Mus musculus Sesquipedalian-2 (Pheta2)

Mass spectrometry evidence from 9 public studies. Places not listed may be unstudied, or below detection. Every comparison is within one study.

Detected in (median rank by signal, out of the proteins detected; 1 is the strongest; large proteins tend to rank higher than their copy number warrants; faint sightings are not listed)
  forearm bone  #1500 of 6400 (1 study)
  femur  #1600 of 6200 (1 study)
  reticulocytes  #1700 of 2700 (1 study)
  spleen  #4100 of 8100 (4 studies, 3900 to 5800)
  bone marrow  #4100 of 7600 (2 studies, 3700 to 4400)

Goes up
  sorted blood reticulocytes of mice; Maea conditional knockout (Vav1-Cre) vs wild type: 1.4× (n=2)

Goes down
  cultured primary mouse mast cells; IL-4 and IL-33 vs untreated: 1.7× (n=4)
  cultured primary mouse mast cells; IgE, IL-4 and IL-33 vs untreated: 1.7× (n=4)
  spleen of C57BL/6J mice; 4 weeks vs 1 week of age: 2× (n=10)

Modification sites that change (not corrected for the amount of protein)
  S181 phosphorylation (Q14B98): mouse Ba/F3 pro-B cells expressing JAK2; JAK2 V617F vs wild-type JAK2, both untreated: 10× higher (n=4)
  S181 phosphorylation (Q14B98): mouse Ba/F3 pro-B cells expressing JAK2; EPO vs untreated, wild-type JAK2: 21× higher (n=4)